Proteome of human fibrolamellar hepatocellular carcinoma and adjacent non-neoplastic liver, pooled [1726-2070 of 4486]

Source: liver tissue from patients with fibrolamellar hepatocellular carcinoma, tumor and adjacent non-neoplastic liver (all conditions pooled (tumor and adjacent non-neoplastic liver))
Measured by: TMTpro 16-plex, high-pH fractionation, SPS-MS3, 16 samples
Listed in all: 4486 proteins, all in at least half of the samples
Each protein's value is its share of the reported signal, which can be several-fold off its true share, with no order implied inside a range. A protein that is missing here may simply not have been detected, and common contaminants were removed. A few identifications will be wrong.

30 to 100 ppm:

| gene | protein |
| --- | --- |
| AADAC | Arylacetamide deacetylase |
| ABCC2 | ATP-binding cassette sub-family C member 2 |
| ABCC6 | ATP-binding cassette sub-family C member 6 |
| ABHD16A | Phosphatidylserine lipase ABHD16A |
| ACACA | Acetyl-CoA carboxylase 1 |
| ACAD10 | Acyl-CoA dehydrogenase family member 10 |
| ACADL | Long-chain specific acyl-CoA dehydrogenase, mitochondrial |
| ACBD3 | Golgi resident protein GCP60 |
| ACIN1 | Apoptotic chromatin condensation inducer in the nucleus |
| ACSM5 | Acyl-coenzyme A synthetase ACSM5, mitochondrial |
| ADD1 | Alpha-adducin |
| AGPAT3 | 1-acyl-sn-glycerol-3-phosphate acyltransferase gamma |
| AKAP1 | A-kinase anchor protein 1, mitochondrial |
| ALDH16A1 | Aldehyde dehydrogenase family 16 member A1 |
| AMT | Aminomethyltransferase, mitochondrial |
| ANK1 | Ankyrin-1 |
| ANO6 | Anoctamin-6 |
| AOC3 | Amine oxidase [copper-containing] 3 |
| AP3M1 | AP-3 complex subunit mu-1 |
| AP3S1 | AP-3 complex subunit sigma-1 |
| APOC1 | Apolipoprotein C-I |
| ARAF | Serine/threonine-protein kinase A-Raf |
| ARHGEF12 | Rho guanine nucleotide exchange factor 12 |
| ARHGEF7 | Rho guanine nucleotide exchange factor 7 |
| ARL1 | ADP-ribosylation factor-like protein 1 |
| ARL6IP5 | PRA1 family protein 3 |
| ARMCX3 | Armadillo repeat-containing X-linked protein 3 |
| ASGR2 | Asialoglycoprotein receptor 2 |
| ATAD1 | Outer mitochondrial transmembrane helix translocase |
| ATAD3A | ATPase family AAA domain-containing protein 3A |
| ATG7 | Ubiquitin-like modifier-activating enzyme ATG7 |
| ATP13A1 | Endoplasmic reticulum transmembrane helix translocase |
| ATP5ME | ATP synthase F(0) complex subunit e, mitochondrial |
| ATXN10 | Ataxin-10 |
| AUH | Methylglutaconyl-CoA hydratase, mitochondrial |
| AZGP1 | Zinc-alpha-2-glycoprotein |
| BCAS2 | Pre-mRNA-splicing factor SPF27 |
| BCKDK | Branched-chain alpha-ketoacid dehydrogenase kinase |
| BID | BH3-interacting domain death agonist |
| BIN1 | Myc box-dependent-interacting protein 1 |
| C1QB | Complement C1q subcomponent subunit B |
| CAB39 | Calcium-binding protein 39 |
| CAPG | Macrophage-capping protein |
| CARM1 | Histone-arginine methyltransferase CARM1 |
| CASK | Peripheral plasma membrane protein CASK |
| CD47 | Leukocyte surface antigen CD47 |
| CDA | Cytidine deaminase |
| CHID1 | Chitinase domain-containing protein 1 |
| CHMP4B | Charged multivesicular body protein 4b |
| CHORDC1 | Cysteine and histidine-rich domain-containing protein 1 |
| CISD2 | CDGSH iron-sulfur domain-containing protein 2 |
| CKAP5 | Cytoskeleton-associated protein 5 |
| CKB | Creatine kinase B-type |
| CLMN | Calmin |
| CLPX | ATP-dependent clpX-like chaperone, mitochondrial |
| CNPY3 | Protein canopy homolog 3 |
| COASY | Bifunctional coenzyme A synthase |
| COG2 | Conserved oligomeric Golgi complex subunit 2 |
| COL1A1 | Collagen alpha-1(I) chain |
| COPS4 | COP9 signalosome complex subunit 4 |
| COQ3 | Ubiquinone biosynthesis O-methyltransferase, mitochondrial |
| COX7A2 | Cytochrome c oxidase subunit 7A2, mitochondrial |
| COX7A2L | Cytochrome c oxidase subunit 7A2-like, mitochondrial |
| COX7C | Cytochrome c oxidase subunit 7C, mitochondrial |
| CPSF3 | Cleavage and polyadenylation specificity factor subunit 3 |
| CSNK2A1/CSNK2A3 | Casein kinase II subunit alpha |
| CTBP1 | C-terminal-binding protein 1 |
| CTPS1 | CTP synthase 1 |
| CTSS | Cathepsin S |
| CYC1 | Cytochrome c1, heme protein, mitochondrial |
| CYP2C19 | Cytochrome P450 2C19 |
| DAB2 | Disabled homolog 2 |
| DAO | D-amino-acid oxidase |
| DARS2 | Aspartate--tRNA ligase, mitochondrial |
| DAZAP1 | DAZ-associated protein 1 |
| DCTN3 | Dynactin subunit 3 |
| DERA | Deoxyribose-phosphate aldolase |
| DES | Desmin |
| DHX29 | ATP-dependent RNA helicase DHX29 |
| DIABLO | Diablo IAP-binding mitochondrial protein |
| DIAPH2 | Protein diaphanous homolog 2 |
| DKC1 | H/ACA ribonucleoprotein complex subunit DKC1 |
| DNAJA3 | DnaJ homolog subfamily A member 3, mitochondrial |
| DNAJB1 | DnaJ homolog subfamily B member 1 |
| DNAJC10 | DnaJ homolog subfamily C member 10 |
| DNPH1 | 5-hydroxymethyl-dUMP N-hydrolase |
| DRG2 | Developmentally-regulated GTP-binding protein 2 |
| EARS2 | Nondiscriminating glutamyl-tRNA synthetase EARS2, mitochondrial |
| EDF1 | Endothelial differentiation-related factor 1 |
| EEF1E1 | Eukaryotic translation elongation factor 1 epsilon-1 |
| EIF2B1 | Translation initiation factor eIF2B subunit alpha |
| EIF3K | Eukaryotic translation initiation factor 3 subunit K |
| ELMOD2 | ELMO domain-containing protein 2 |
| ELP1 | Elongator complex protein 1 |
| EMD | Emerin |
| ENOSF1 | Mitochondrial enolase superfamily member 1 |
| EPB41L3 | Band 4.1-like protein 3 |
| EPS15L1 | Epidermal growth factor receptor substrate 15-like 1 |
| EPS8L2 | Epidermal growth factor receptor kinase substrate 8-like protein 2 |
| EWSR1 | RNA-binding protein EWS |
| EXOC2 | Exocyst complex component 2 |
| FABP3 | Fatty acid-binding protein, heart |
| FABP4 | Fatty acid-binding protein, adipocyte |
| FAM114A2 | Protein FAM114A2 |
| FAM3C | Protein FAM3C |
| FAM98B | Protein FAM98B |
| FBLN5 | Fibulin-5 |
| FCSK | L-fucose kinase |
| FHL2 | Four and a half LIM domains protein 2 |
| FKBP15 | FK506-binding protein 15 |
| FKBP2 | Peptidyl-prolyl cis-trans isomerase FKBP2 |
| FN3KRP | Ketosamine-3-kinase |
| FUBP3 | Far upstream element-binding protein 3 |
| GAK | Cyclin-G-associated kinase |
| GALK2 | N-acetylgalactosamine kinase |
| GALT | Galactose-1-phosphate uridylyltransferase |
| GGCX | Vitamin K-dependent gamma-carboxylase |
| GGT1/GGT3P | Glutathione hydrolase 1 proenzyme |
| GLA | Alpha-galactosidase A |
| GLG1 | Golgi apparatus protein 1 |
| GLS2 | Glutaminase liver isoform, mitochondrial |
| GLUD2 | Glutamate dehydrogenase 2, mitochondrial |
| GLYR1 | Cytokine-like nuclear factor N-PAC |
| GMFG | Glia maturation factor gamma |
| GNA11 | Guanine nucleotide-binding protein subunit alpha-11 |
| GNPNAT1 | Glucosamine 6-phosphate N-acetyltransferase |
| GNS | N-acetylglucosamine-6-sulfatase |
| GOLGA2 | Golgin subfamily A member 2 |
| GOLGA3 | Golgin subfamily A member 3 |
| GOLIM4 | Golgi integral membrane protein 4 |
| GPNMB | Transmembrane glycoprotein NMB |
| GSDMD | Gasdermin-D |
| GSTT1 | Glutathione S-transferase theta-1 |
| H1-0 | Histone H1.0 |
| HDAC1 | Histone deacetylase 1 |
| HDDC3 | Guanosine-3',5'-bis(diphosphate) 3'-pyrophosphohydrolase MESH1 |
| HERC4 | Probable E3 ubiquitin-protein ligase HERC4 |
| HGS | Hepatocyte growth factor-regulated tyrosine kinase substrate |
| HIP1R | Huntingtin-interacting protein 1-related protein |
| HLA-A | HLA class I histocompatibility antigen, A alpha chain |
| HNRNPA3 | Heterogeneous nuclear ribonucleoprotein A3 |
| HNRNPH2 | Heterogeneous nuclear ribonucleoprotein H2 |
| HNRNPH3 | Heterogeneous nuclear ribonucleoprotein H3 |
| HPR | Haptoglobin-related protein |
| IGHV3-7/IGHV3-21/IGHV3-48/… | Immunoglobulin heavy variable 3-7 |
| IGHV3-72 | Immunoglobulin heavy variable 3-72 |
| IGKV2-28/IGKV2D-28 | Immunoglobulin kappa variable 2-28 |
| IRGQ | Immunity-related GTPase family Q protein |
| IST1 | IST1 homolog |
| ITGB2 | Integrin beta-2 |
| ITIH3 | Inter-alpha-trypsin inhibitor heavy chain H3 |
| ITSN1 | Intersectin-1 |
| ITSN2 | Intersectin-2 |
| KANK2 | KN motif and ankyrin repeat domain-containing protein 2 |
| KPNA3 | Importin subunit alpha-4 |
| L2HGDH | L-2-hydroxyglutarate dehydrogenase, mitochondrial |
| LANCL2 | LanC-like protein 2 |
| LARP1 | La-related protein 1 |
| LGALS4 | Galectin-4 |
| LGMN | Legumain |
| LRRC40 | Leucine-rich repeat-containing protein 40 |
| LUC7L3 | Luc7-like protein 3 |
| M6PR | Cation-dependent mannose-6-phosphate receptor |
| MACROD1 | ADP-ribose glycohydrolase MACROD1 |
| MAIP1 | m-AAA protease-interacting protein 1, mitochondrial |
| MAN1A1 | Mannosyl-oligosaccharide 1,2-alpha-mannosidase IA |
| MAP1B | Microtubule-associated protein 1B |
| MAP1S | Microtubule-associated protein 1S |
| MAT2A | S-adenosylmethionine synthase isoform type-2 |
| MCAM | Cell surface glycoprotein MUC18 |
| METTL26 | Methyltransferase-like 26 |
| MGST3 | Glutathione S-transferase 3, mitochondrial |
| MIF | Macrophage migration inhibitory factor |
| MNDA | Myeloid cell nuclear differentiation antigen |
| MRI1 | Methylthioribose-1-phosphate isomerase |
| MRPL46 | Large ribosomal subunit protein mL46 |
| MTX2 | Metaxin-2 |
| MYG1 | MYG1 exonuclease |
| NAA10 | N-alpha-acetyltransferase 10 |
| NAA50 | N-alpha-acetyltransferase 50 |
| NACA | Nascent polypeptide-associated complex subunit alpha |
| NAGLU | Alpha-N-acetylglucosaminidase |
| NARS2 | Asparaginyl-tRNA synthetase |
| NASP | Nuclear autoantigenic sperm protein |
| NAXD | ATP-dependent (S)-NAD(P)H-hydrate dehydratase |
| NBAS | NBAS subunit of NRZ tethering complex |
| NDRG1 | Protein NDRG1 |
| NDUFAF2 | NADH dehydrogenase [ubiquinone] 1 alpha subcomplex assembly factor 2 |
| NDUFB11 | NADH dehydrogenase [ubiquinone] 1 beta subcomplex subunit 11, mitochondrial |
| NDUFB5 | NADH dehydrogenase [ubiquinone] 1 beta subcomplex subunit 5, mitochondrial |
| NDUFS4 | NADH dehydrogenase [ubiquinone] iron-sulfur protein 4, mitochondrial |
| NFS1 | Cysteine desulfurase |
| NHERF2 | Na(+)/H(+) exchange regulatory cofactor NHE-RF2 |
| NIT1 | Deaminated glutathione amidase |
| NT5DC1 | 5'-nucleotidase domain-containing protein 1 |
| NT5E | 5'-nucleotidase |
| NUBP2 | Cytosolic Fe-S cluster assembly factor NUBP2 |
| NUDT9 | ADP-ribose pyrophosphatase, mitochondrial |
| NUP155 | Nuclear pore complex protein Nup155 |
| NUP210 | Nuclear pore membrane glycoprotein 210 |
| NUP62 | Nuclear pore glycoprotein p62 |
| NUP93 | Nuclear pore complex protein Nup93 |
| NUP98 | Nuclear pore complex protein Nup98-Nup96 |
| ODR4 | Protein odr-4 homolog |
| OGA | Protein O-GlcNAcase |
| OS9 | Protein OS-9 |
| OXA1L | Mitochondrial inner membrane protein OXA1L |
| OXSR1 | Serine/threonine-protein kinase OSR1 |
| PABPN1 | Polyadenylate-binding protein 2 |
| PALLD | Palladin |
| PCBP2 | Poly(rC)-binding protein 2 |
| PCMT1 | Protein-L-isoaspartate(D-aspartate) O-methyltransferase |
| PCOLCE | Procollagen C-endopeptidase enhancer 1 |
| PDAP1 | 28 kDa heat- and acid-stable phosphoprotein |
| PDE12 | 2',5'-phosphodiesterase 12 |
| PEX11B | Peroxisomal membrane protein 11B |
| PFDN1 | Prefoldin subunit 1 |
| PFKP | ATP-dependent 6-phosphofructokinase, platelet type |
| PHKG2 | Phosphorylase b kinase gamma catalytic chain, liver/testis isoform |
| PHYHD1 | Phytanoyl-CoA dioxygenase domain-containing protein 1 |
| PLCG2 | 1-phosphatidylinositol 4,5-bisphosphate phosphodiesterase gamma-2 |
| PLGRKT | Plasminogen receptor (KT) |
| PLOD1 | Procollagen-lysine,2-oxoglutarate 5-dioxygenase 1 |
| PNN | Pinin |
| POFUT1 | GDP-fucose protein O-fucosyltransferase 1 |
| POLDIP2 | Polymerase delta-interacting protein 2 |
| POLR2B | DNA-directed RNA polymerase II subunit RPB2 |
| PPIL1 | Peptidyl-prolyl cis-trans isomerase-like 1 |
| PPP1R12A | Protein phosphatase 1 regulatory subunit 12A |
| PPP1R7 | Protein phosphatase 1 regulatory subunit 7 |
| PRKG1 | cGMP-dependent protein kinase 1 |
| PRMT5 | Protein arginine N-methyltransferase 5 |
| PRP4K | Serine/threonine-protein kinase PRP4 homolog |
| PRPF6 | Pre-mRNA-processing factor 6 |
| PSIP1 | PC4 and SFRS1-interacting protein |
| PSMB6 | Proteasome subunit beta type-6 |
| PSMB9 | Proteasome subunit beta type-9 |
| PSMD10 | 26S proteasome non-ATPase regulatory subunit 10 |
| PSMD9 | 26S proteasome non-ATPase regulatory subunit 9 |
| PTCD3 | Small ribosomal subunit protein mS39 |
| PTMA | Prothymosin alpha |
| PTP4A1/PTP4A2 | Protein tyrosine phosphatase type IVA 1 |
| PTPN1 | Tyrosine-protein phosphatase non-receptor type 1 |
| PZP | Pregnancy zone protein |
| RAB18 | Ras-related protein Rab-18 |
| RAB1B/RAB1C | Ras-related protein Rab-1B |
| RAB27A | Ras-related protein Rab-27A |
| RAB3GAP2 | Rab3 GTPase-activating protein non-catalytic subunit |
| RALB | Ras-related protein Ral-B |
| RANBP1 | Ran-specific GTPase-activating protein |
| RANBP3 | Ran-binding protein 3 |
| RANGAP1 | Ran GTPase-activating protein 1 |
| RBM12 | RNA-binding protein 12 |
| RCC1 | Regulator of chromosome condensation |
| RCN2 | Reticulocalbin-2 |
| RETSAT | All-trans-retinol 13,14-reductase |
| REXO2 | Oligoribonuclease, mitochondrial |
| RHEB | GTP-binding protein Rheb |
| RIGI | Antiviral innate immune response receptor RIG-I |
| RNASET2 | Ribonuclease T2 |
| ROCK1 | Rho-associated protein kinase 1 |
| RPA3 | Replication protein A 14 kDa subunit |
| RPL13 | Large ribosomal subunit protein eL13 |
| RPL28 | Large ribosomal subunit protein eL28 |
| RPL34 | Large ribosomal subunit protein eL34 |
| RPL35 | Large ribosomal subunit protein uL29 |
| RPL8 | Large ribosomal subunit protein uL2 |
| SAA1 | Serum amyloid A-1 protein |
| SACM1L | Phosphatidylinositol-3-phosphatase SAC1 |
| SART3 | Spliceosome associated factor 3, U4/U6 recycling protein |
| SDF2L1 | Stromal cell-derived factor 2-like protein 1 |
| SEC11C | Signal peptidase complex catalytic subunit SEC11C |
| SEC23B | Protein transport protein Sec23B |
| SEC24B | Protein transport protein Sec24B |
| SEC61A1 | Protein transport protein Sec61 subunit alpha isoform 1 |
| SEC61B | Protein transport protein Sec61 subunit beta |
| SEC62 | Translocation protein SEC62 |
| SEL1L | Protein sel-1 homolog 1 |
| SELENOF | Selenoprotein F |
| SEPTIN10 | Septin-10 |
| SERPINA4 | Kallistatin |
| SERPINA7 | Thyroxine-binding globulin |
| SFXN3 | Sideroflexin-3 |
| SH3GL1 | Endophilin-A2 |
| SH3GLB1 | Endophilin-B1 |
| SHPK | Sedoheptulokinase |
| SIRT5 | NAD-dependent protein deacylase sirtuin-5, mitochondrial |
| SKIC2 | Superkiller complex protein 2 |
| SKIC8 | Superkiller complex protein 8 |
| SLC4A1 | Band 3 anion transport protein |
| SLCO1B1 | Solute carrier organic anion transporter family member 1B1 |
| SMARCC2 | SWI/SNF complex subunit SMARCC2 |
| SMG1 | Serine/threonine-protein kinase SMG1 |
| SMS | Spermine synthase |
| SNAP29 | Synaptosomal-associated protein 29 |
| SNRPA | U1 small nuclear ribonucleoprotein A |
| SNRPD2 | Small nuclear ribonucleoprotein Sm D2 |
| SNRPD3 | Small nuclear ribonucleoprotein Sm D3 |
| SNRPG/SNRPGP15 | Small nuclear ribonucleoprotein G |
| SNU13 | NHP2-like protein 1 |
| SOD3 | Extracellular superoxide dismutase [Cu-Zn] |
| SPATS2L | SPATS2-like protein |
| SPCS3 | Signal peptidase complex subunit 3 |
| SQSTM1 | Sequestosome-1 |
| STAB1 | Stabilin-1 |
| STAT2 | Signal transducer and activator of transcription 2 |
| STAT6 | Signal transducer and activator of transcription 6 |
| STEAP3 | Metalloreductase STEAP3 |
| STIM1 | Stromal interaction molecule 1 |
| STUB1 | E3 ubiquitin-protein ligase CHIP |
| SUMF2 | Inactive C-alpha-formylglycine-generating enzyme 2 |
| TAOK3 | Serine/threonine-protein kinase TAO3 |
| TATDN1 | Deoxyribonuclease TATDN1 |
| TBC1D15 | TBC1 domain family member 15 |
| TBCE | Tubulin-specific chaperone E |
| TCEA1 | Transcription elongation factor A protein 1 |
| THY1 | Thy-1 membrane glycoprotein |
| TMED4 | Transmembrane emp24 domain-containing protein 4 |
| TMEM33 | Transmembrane protein 33 |
| TMEM70 | Transmembrane protein 70, mitochondrial |
| TNS3 | Tensin-3 |
| TPM2 | Tropomyosin beta chain |
| TRAPPC3 | Trafficking protein particle complex subunit 3 |
| TSFM | Elongation factor Ts, mitochondrial |
| TSG101 | Tumor susceptibility gene 101 protein |
| TSN | Translin |
| TSPO | Translocator protein |
| TWF2 | Twinfilin-2 |
| TXLNA | Alpha-taxilin |
| U2AF2 | Splicing factor U2AF 65 kDa subunit |
| UACA | Uveal autoantigen with coiled-coil domains and ankyrin repeats |
| UBA3 | NEDD8-activating enzyme E1 catalytic subunit |
| UBAP2L | Ubiquitin-associated protein 2-like |
| UBE3A | Ubiquitin-protein ligase E3A |
| UBTF | Nucleolar transcription factor 1 |
| UCHL5 | Ubiquitin carboxyl-terminal hydrolase isozyme L5 |
| UQCR10 | Cytochrome b-c1 complex subunit 9 |
| VPS26A | Vacuolar protein sorting-associated protein 26A |
| VPS35L | VPS35 endosomal protein-sorting factor-like |
| VWF | von Willebrand factor |
| WASHC2A/WASHC2C | WASH complex subunit 2A |
| WBP2 | WW domain-binding protein 2 |
| XPNPEP3 | Xaa-Pro aminopeptidase 3 |
| XYLB | Xylulose kinase |
| ZMPSTE24 | CAAX prenyl protease 1 homolog |